Small-molecule composition of foreskin from young boys without hypospadias

Foreskin was collected from boys aged roughly 5 to 28 months undergoing elective circumcision, with no diagnosis of hypospadias. The tissue was extracted with chloroform, methanol and water, and small polar and lipid molecules were measured by gas chromatography–mass spectrometry after identification against a spectral library. These boys served as the reference group in a study of hypospadias severity.

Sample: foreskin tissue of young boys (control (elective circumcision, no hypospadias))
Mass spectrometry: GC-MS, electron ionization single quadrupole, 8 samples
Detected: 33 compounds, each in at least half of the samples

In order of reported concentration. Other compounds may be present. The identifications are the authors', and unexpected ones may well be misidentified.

| rank | compound |
| --- | --- |
| 1 | Cholesterol |
| 2 | Lactic acid |
| 3 | Urea |
| 4 | Serine |
| 5 | Glutamic acid |
| 6 | Glycine |
| 7 | Aspartic acid |
| 8 | Tyrosine |
| 9 | Lysine |
| 10 | Valine |
| 11 | Stearic acid |
| 12 | Palmitic acid |
| 13 | Leucine |
| 14 | Oleic acid |
| 15 | Malic acid |
| 16 | Glutamine |
| 17 | Alanine |
| 18 | Phenylalanine |
| 19 | Histidine |
| 20 | Threonine |
| 21 | Citric acid |
| 22 | Asparagine |
| 23 | Methionine |
| 24 | Isoleucine |
| 25 | Methylmalonic acid |
| 26 | Uric acid |
| 27 | 3-Hydroxybutyric acid |
| 28 | Proline |
| 29 | Tryptophan |
| 30 | Histamine |
| 31 | Behenic acid |
| 32 | 2-Hydroxybutyric acid |
| 33 | beta-Alanine |

Cholesterol leads the list, as expected for a tissue rich in cell membranes and skin lipids, followed by lactate and urea. Free amino acids such as serine, glutamate and glycine make up much of the rest.